Proteins in the conditioned medium of differentiated human Caco-2 cells kept in BHI broth [1-198 of 1984]

Human Caco-2 colon adenocarcinoma cells were grown on inserts for several weeks until they differentiated into an enterocyte-like layer, then kept for 24 h in serum-free medium containing 12.5% brain heart infusion (BHI) broth. BHI is the bacterial growth medium used to prepare the supernatants tested in this study, so this is the control condition. The proteins were collected from the culture medium, i.e. the secretome.

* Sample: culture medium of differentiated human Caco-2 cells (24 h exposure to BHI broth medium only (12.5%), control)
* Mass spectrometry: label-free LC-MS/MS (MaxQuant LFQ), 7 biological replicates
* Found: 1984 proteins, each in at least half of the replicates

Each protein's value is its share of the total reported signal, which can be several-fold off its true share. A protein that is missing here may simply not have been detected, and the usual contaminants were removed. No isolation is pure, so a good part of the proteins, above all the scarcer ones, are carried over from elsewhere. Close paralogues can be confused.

| rank | gene | accession | name | abundance (%) |
| --- | --- | --- | --- | --- |
| 1 | ACTB | P60709 | Actin, cytoplasmic 1 | 3 |
| 2 | H2BC13/H2BC14/H2BC15/… | Q99880 | Histone H2B type 1-L | 1.9 |
| 3 | GAPDH | P04406 | Glyceraldehyde-3-phosphate dehydrogenase | 1.7 |
| 4 | GSTP1 | P09211 | Glutathione S-transferase P | 1.7 |
| 5 | EEF1A1/EEF1A1P5 | P68104 | Elongation factor 1-alpha 1 | 1.7 |
| 6 | ENO1 | P06733 | Alpha-enolase | 1.3 |
| 7 | TPI1 | P60174 | Triosephosphate isomerase | 1.3 |
| 8 | H2AC14/H2AC12/H2AJ/… | Q99878 | Histone H2A type 1-J | 1.2 |
| 9 | H4C1 | P62805 | Histone H4 | 1.2 |
| 10 | FN1 | P02751 | Fibronectin | 1.2 |
| 11 | LDHA | P00338 | L-lactate dehydrogenase A chain | 1.2 |
| 12 | CKB | P12277 | Creatine kinase B-type | 1.1 |
| 13 | PPIA | P62937 | Peptidyl-prolyl cis-trans isomerase A | 0.94 |
| 14 | MIF | P14174 | Macrophage migration inhibitory factor | 0.91 |
| 15 | KRT19 | P08727 | Keratin, type I cytoskeletal 19 | 0.87 |
| 16 | TUBA1B | P68363 | Tubulin alpha-1B chain | 0.84 |
| 17 | PRDX1 | Q06830 | Peroxiredoxin-1 | 0.81 |
| 18 | TUBB4B | P68371 | Tubulin beta-4B chain | 0.8 |
| 19 | IDH1 | O75874 | Isocitrate dehydrogenase [NADP] cytoplasmic | 0.76 |
| 20 | LDHB | P07195 | L-lactate dehydrogenase B chain | 0.72 |
| 21 | AGT | P01019 | Angiotensinogen | 0.72 |
| 22 | KRT8 | P05787 | Keratin, type II cytoskeletal 8 | 0.71 |
| 23 | TXN | P10599 | Thioredoxin | 0.66 |
| 24 | ACTC1/ACTG2/ACTA2/… | P68032 | Actin, alpha cardiac muscle 1 | 0.66 |
| 25 | LGALS3 | P17931 | Galectin-3 | 0.64 |
| 26 | B2M | P61769 | Beta-2-microglobulin | 0.64 |
| 27 | KRT18 | P05783 | Keratin, type I cytoskeletal 18 | 0.62 |
| 28 | AGR2 | O95994 | Anterior gradient protein 2 homolog | 0.55 |
| 29 | HSPE1 | P61604 | 10 kDa heat shock protein, mitochondrial | 0.53 |
| 30 | ALDOA | P04075 | Fructose-bisphosphate aldolase A | 0.52 |
| 31 | GLUD1/GLUD2 | P00367 | Glutamate dehydrogenase 1, mitochondrial | 0.51 |
| 32 | PSAP | P07602 | Prosaposin | 0.5 |
| 33 | GSTA1/GSTA2 | P08263 | Glutathione S-transferase A1 | 0.49 |
| 34 | H3C1/H3-4 | P68431 | Histone H3.1 | 0.49 |
| 35 | PGK1 | P00558 | Phosphoglycerate kinase 1 | 0.49 |
| 36 | CFL1 | P23528 | Cofilin-1 | 0.46 |
| 37 | HSPA8 | P11142 | Heat shock cognate 71 kDa protein | 0.46 |
| 38 | PRDX6 | P30041 | Peroxiredoxin-6 | 0.45 |
| 39 | HSP90AA1 | P07900 | Heat shock protein HSP 90-alpha | 0.42 |
| 40 | SET/SETSIP | Q01105 | Protein SET | 0.42 |
| 41 | ALDH1A1 | P00352 | Aldehyde dehydrogenase 1A1 | 0.41 |
| 42 | RAN | P62826 | GTP-binding nuclear protein Ran | 0.4 |
| 43 | ACTN4 | O43707 | Alpha-actinin-4 | 0.4 |
| 44 | GSN | P06396 | Gelsolin | 0.39 |
| 45 | NPM1 | P06748 | Nucleophosmin | 0.38 |
| 46 | HSPA5 | P11021 | Endoplasmic reticulum chaperone BiP | 0.38 |
| 47 | GPI | P06744 | Glucose-6-phosphate isomerase | 0.37 |
| 48 | APOE | P02649 | Apolipoprotein E | 0.36 |
| 49 | HMGB1 | P09429 | High mobility group protein B1 | 0.36 |
| 50 | MDH2 | P40926 | Malate dehydrogenase, mitochondrial | 0.36 |
| 51 | CALR | P27797 | Calreticulin | 0.36 |
| 52 | PEBP1 | P30086 | Phosphatidylethanolamine-binding protein 1 | 0.35 |
| 53 | TUBB8 | Q3ZCM7 | Tubulin beta-8 chain | 0.34 |
| 54 | HSPD1 | P10809 | 60 kDa heat shock protein, mitochondrial | 0.33 |
| 55 | TKT | P29401 | Transketolase | 0.33 |
| 56 | HNRNPA2B1 | P22626 | Heterogeneous nuclear ribonucleoproteins A2/B1 | 0.3 |
| 57 | FABP1 | P07148 | Fatty acid-binding protein, liver | 0.3 |
| 58 | PDIA3 | P30101 | Protein disulfide-isomerase A3 | 0.3 |
| 59 | PFN1 | P07737 | Profilin-1 | 0.29 |
| 60 | DBI | P07108 | Acyl-CoA-binding protein | 0.28 |
| 61 | YWHAE | P62258 | 14-3-3 protein epsilon | 0.27 |
| 62 | PKM | P14618 | Pyruvate kinase PKM | 0.27 |
| 63 | HSP90B1 | P14625 | Endoplasmin | 0.27 |
| 64 | STRAP | Q9Y3F4 | Serine-threonine kinase receptor-associated protein | 0.27 |
| 65 | HSP90AB1 | P08238 | Heat shock protein HSP 90-beta | 0.26 |
| 66 | HNRNPA1/HNRNPA1L2 | P09651 | Heterogeneous nuclear ribonucleoprotein A1 | 0.26 |
| 67 | EEF2 | P13639 | Elongation factor 2 | 0.26 |
| 68 | NPC2 | P61916 | NPC intracellular cholesterol transporter 2 | 0.25 |
| 69 | CST3 | P01034 | Cystatin-C | 0.25 |
| 70 | HSP90AB2P | Q58FF8 | Putative heat shock protein HSP 90-beta 2 | 0.24 |
| 71 | CTSA | P10619 | Lysosomal protective protein | 0.23 |
| 72 | GLO1 | Q04760 | Lactoylglutathione lyase | 0.23 |
| 73 | PGAM1 | P18669 | Phosphoglycerate mutase 1 | 0.23 |
| 74 | TPP1 | O14773 | Tripeptidyl-peptidase 1 | 0.23 |
| 75 | EEF1G | P26641 | Elongation factor 1-gamma | 0.23 |
| 76 | CALM3/CALM2/CALM1 | P0DP25 | Calmodulin-3 | 0.22 |
| 77 | TUBB | P07437 | Tubulin beta chain | 0.22 |
| 78 | AKR1C1 | Q04828 | Aldo-keto reductase family 1 member C1 | 0.22 |
| 79 | GSTO1 | P78417 | Glutathione S-transferase omega-1 | 0.22 |
| 80 | GPC3 | P51654 | Glypican-3 | 0.22 |
| 81 | NME1 | P15531 | Nucleoside diphosphate kinase A | 0.21 |
| 82 | GDI2 | P50395 | Rab GDP dissociation inhibitor beta | 0.21 |
| 83 | VDAC1 | P21796 | Non-selective voltage-gated ion channel VDAC1 | 0.2 |
| 84 | PRDX4 | Q13162 | Peroxiredoxin-4 | 0.2 |
| 85 | HNRNPC/HNRNPCL4/HNRNPCL1/… | P07910 | Heterogeneous nuclear ribonucleoproteins C1/C2 | 0.2 |
| 86 | GANAB | Q14697 | Neutral alpha-glucosidase AB | 0.2 |
| 87 | SERPINH1 | P50454 | Serpin H1 | 0.2 |
| 88 | CS | O75390 | Citrate synthase, mitochondrial | 0.19 |
| 89 | HSPA1B/HSPA1A | P0DMV9 | Heat shock 70 kDa protein 1B | 0.19 |
| 90 | CTSD | P07339 | Cathepsin D | 0.19 |
| 91 | QPRT | Q15274 | Nicotinate-nucleotide pyrophosphorylase [carboxylating] | 0.19 |
| 92 | P4HB | P07237 | Protein disulfide-isomerase | 0.19 |
| 93 | HNRNPK | P61978 | Heterogeneous nuclear ribonucleoprotein K | 0.19 |
| 94 | CLIC1 | O00299 | Chloride intracellular channel protein 1 | 0.18 |
| 95 | ARF4 | P18085 | ADP-ribosylation factor 4 | 0.18 |
| 96 | CDH17 | Q12864 | Cadherin-17 | 0.18 |
| 97 | HMGB2 | P26583 | High mobility group protein B2 | 0.18 |
| 98 | HDGF | P51858 | Hepatoma-derived growth factor | 0.17 |
| 99 | ANXA2 | P07355 | Annexin A2 | 0.17 |
| 100 | APLP2 | Q06481 | Amyloid beta precursor like protein 2 | 0.17 |
| 101 | LYZ | P61626 | Lysozyme C | 0.17 |
| 102 | PRDX2 | P32119 | Peroxiredoxin-2 | 0.17 |
| 103 | C3 | P01024 | Complement C3 | 0.16 |
| 104 | EIF5A/EIF5A2/EIF5AL1 | P63241 | Eukaryotic translation initiation factor 5A-1 | 0.16 |
| 105 | ATP5F1B | P06576 | ATP synthase F(1) complex subunit beta, mitochondrial | 0.16 |
| 106 | EIF4A2 | Q14240 | Eukaryotic initiation factor 4A-II | 0.16 |
| 107 | H2AC20/H2AC18 | Q16777 | Histone H2A type 2-C | 0.16 |
| 108 | HINT1 | P49773 | Adenosine 5'-monophosphoramidase HINT1 | 0.15 |
| 109 | S100A11 | P31949 | Protein S100-A11 | 0.15 |
| 110 | MDH1 | P40925 | Malate dehydrogenase, cytoplasmic | 0.15 |
| 111 | HEXB | P07686 | Beta-hexosaminidase subunit beta | 0.15 |
| 112 | PPIB | P23284 | Peptidyl-prolyl cis-trans isomerase B | 0.15 |
| 113 | TUBA1C | Q9BQE3 | Tubulin alpha-1C chain | 0.15 |
| 114 | EZR | P15311 | Ezrin | 0.15 |
| 115 | ACAT2 | Q9BWD1 | Acetyl-CoA acetyltransferase, cytosolic | 0.15 |
| 116 | PDIA6 | Q15084 | Protein disulfide-isomerase A6 | 0.14 |
| 117 | TUBB2B | Q9BVA1 | Tubulin beta-2B chain | 0.14 |
| 118 | YWHAZ | P63104 | 14-3-3 protein zeta/delta | 0.14 |
| 119 | PRDX3 | P30048 | Thioredoxin-dependent peroxide reductase, mitochondrial | 0.14 |
| 120 | PAFAH1B3 | Q15102 | Platelet-activating factor acetylhydrolase IB subunit alpha1 | 0.13 |
| 121 | AHCY | P23526 | Adenosylhomocysteinase | 0.13 |
| 122 | ESD | P10768 | S-formylglutathione hydrolase | 0.13 |
| 123 | DDT/DDTL | P30046 | D-dopachrome decarboxylase | 0.13 |
| 124 | PNP | P00491 | Purine nucleoside phosphorylase | 0.13 |
| 125 | CCT3 | P49368 | T-complex protein 1 subunit gamma | 0.12 |
| 126 | PTBP1 | P26599 | Polypyrimidine tract-binding protein 1 | 0.12 |
| 127 | TALDO1 | P37837 | Transaldolase | 0.12 |
| 128 | NUTF2 | P61970 | Nuclear transport factor 2 | 0.12 |
| 129 | FMOD | Q06828 | Fibromodulin | 0.12 |
| 130 | RPLP2 | P05387 | Large ribosomal subunit protein P2 | 0.12 |
| 131 | CTSB | P07858 | Cathepsin B | 0.12 |
| 132 | H2BC26/H2BC21/H2BC3/… | Q8N257 | Histone H2B type 3-B | 0.12 |
| 133 | ERP29 | P30040 | Endoplasmic reticulum resident protein 29 | 0.12 |
| 134 | PCBP1 | Q15365 | Poly(rC)-binding protein 1 | 0.12 |
| 135 | YWHAQ | P27348 | 14-3-3 protein theta | 0.12 |
| 136 | F11R | Q9Y624 | Junctional adhesion molecule A | 0.12 |
| 137 | NME2/NME2P1 | P22392 | Nucleoside diphosphate kinase B | 0.12 |
| 138 | CANX | P27824 | Calnexin | 0.11 |
| 139 | SPTAN1 | Q13813 | Spectrin alpha chain, non-erythrocytic 1 | 0.11 |
| 140 | OAT | P04181 | Ornithine aminotransferase, mitochondrial | 0.11 |
| 141 | DPP4 | P27487 | Dipeptidyl peptidase 4 | 0.11 |
| 142 | H2AZ2/H2AZ1 | Q71UI9 | Histone H2A.V | 0.11 |
| 143 | FASN | P49327 | Fatty acid synthase | 0.11 |
| 144 | PLS3 | P13797 | Plastin-3 | 0.11 |
| 145 | PRSS8 | Q16651 | Prostasin | 0.11 |
| 146 | MYL6 | P60660 | Myosin light polypeptide 6 | 0.11 |
| 147 | HSPA9 | P38646 | Stress-70 protein, mitochondrial | 0.11 |
| 148 | PARK7 | Q99497 | Parkinson disease protein 7 | 0.11 |
| 149 | VIL1 | P09327 | Villin-1 | 0.11 |
| 150 | PSMA1 | P25786 | Proteasome subunit alpha type-1 | 0.11 |
| 151 | FDPS | P14324 | Farnesyl pyrophosphate synthase | 0.11 |
| 152 | APEX1 | P27695 | DNA repair nuclease/redox regulator APEX1 | 0.11 |
| 153 | FBLN1 | P23142 | Fibulin-1 | 0.1 |
| 154 | ALDH7A1 | P49419 | Alpha-aminoadipic semialdehyde dehydrogenase | 0.1 |
| 155 | RACK1 | P63244 | Small ribosomal subunit protein RACK1 | 0.1 |
| 156 | UBE2V1 | Q13404 | Ubiquitin-conjugating enzyme E2 variant 1 | 0.1 |
| 157 | GOT2 | P00505 | Aspartate aminotransferase, mitochondrial | 0.1 |
| 158 | SLC25A5 | P05141 | ADP/ATP translocase 2 | 0.1 |
| 159 | APP | P05067 | Amyloid-beta precursor protein | 0.1 |
| 160 | RPLP1 | P05386 | Large ribosomal subunit protein P1 | 0.1 |
| 161 | MRPL19 | P49406 | Large ribosomal subunit protein bL19m | 0.1 |
| 162 | TPT1 | P13693 | Translationally-controlled tumor protein | 0.1 |
| 163 | PRDX5 | P30044 | Peroxiredoxin-5, mitochondrial | 0.099 |
| 164 | ARF1 | P84077 | ADP-ribosylation factor 1 | 0.099 |
| 165 | PSME2 | Q9UL46 | Proteasome activator complex subunit 2 | 0.097 |
| 166 | ACY1 | Q03154 | Aminoacylase-1 | 0.097 |
| 167 | GOT1 | P17174 | Aspartate aminotransferase, cytoplasmic | 0.096 |
| 168 | H1-3/H1-2/H1-4/… | P16402 | Histone H1.3 | 0.096 |
| 169 | PYGL | P06737 | Glycogen phosphorylase, liver form | 0.095 |
| 170 | DYNLL1 | P63167 | Dynein light chain 1, cytoplasmic | 0.094 |
| 171 | AK2 | P54819 | Adenylate kinase 2, mitochondrial | 0.094 |
| 172 | TIMP2 | P16035 | Metalloproteinase inhibitor 2 | 0.094 |
| 173 | HNRNPD | Q14103 | Heterogeneous nuclear ribonucleoprotein D0 | 0.093 |
| 174 | TAGLN2 | P37802 | Transgelin-2 | 0.093 |
| 175 | HSPA4 | P34932 | Heat shock 70 kDa protein 4 | 0.093 |
| 176 | YWHAG | P61981 | 14-3-3 protein gamma | 0.093 |
| 177 | CCT8 | P50990 | T-complex protein 1 subunit theta | 0.093 |
| 178 | H2AX/H2AC21/H2AC1 | P16104 | Histone H2AX | 0.092 |
| 179 | FLNB | O75369 | Filamin-B | 0.092 |
| 180 | EEF1B2 | P24534 | Elongation factor 1-beta | 0.091 |
| 181 | PPA1 | Q15181 | Inorganic pyrophosphatase | 0.09 |
| 182 | PSMA7 | O14818 | Proteasome subunit alpha type-7 | 0.09 |
| 183 | SERPINB1 | P30740 | Leukocyte elastase inhibitor | 0.09 |
| 184 | XRCC6 | P12956 | X-ray repair cross-complementing protein 6 | 0.089 |
| 185 | PSMA6 | P60900 | Proteasome subunit alpha type-6 | 0.089 |
| 186 | IDI1 | Q13907 | Isopentenyl-diphosphate Delta-isomerase 1 | 0.088 |
| 187 | SPTBN1 | Q01082 | Spectrin beta chain, non-erythrocytic 1 | 0.088 |
| 188 | ATIC | P31939 | Bifunctional purine biosynthesis protein ATIC | 0.088 |
| 189 | NCL | P19338 | Nucleolin | 0.088 |
| 190 | CES1 | P23141 | Liver carboxylesterase 1 | 0.087 |
| 191 | ANP32A | P39687 | Acidic leucine-rich nuclear phosphoprotein 32 family member A | 0.087 |
| 192 | COL3A1 | P02461 | Collagen alpha-1(III) chain | 0.087 |
| 193 | ETFA | P13804 | Electron transfer flavoprotein subunit alpha, mitochondrial | 0.087 |
| 194 | EIF2S2 | P20042 | Eukaryotic translation initiation factor 2 subunit 2 | 0.086 |
| 195 | STARD10 | Q9Y365 | START domain-containing protein 10 | 0.086 |
| 196 | ACLY | P53396 | ATP-citrate synthase | 0.086 |
| 197 | NDRG1 | Q92597 | Protein NDRG1 | 0.086 |
| 198 | GNS | P15586 | N-acetylglucosamine-6-sulfatase | 0.085 |

Values are each protein's share of the total signal in the medium, not absolute amounts. Besides secreted proteins such as fibronectin, angiotensinogen, prosaposin and apolipoprotein E, the medium holds many abundant intracellular proteins, including glycolytic enzymes, histones and cytoskeletal proteins, which most likely come from cell turnover and leakage. Epithelial keratins 8, 18 and 19 and the intestinal mucus-associated protein AGR2 fit the enterocyte-like origin. The medium also contained animal-derived BHI broth, and some peptides from it may be assigned to human proteins.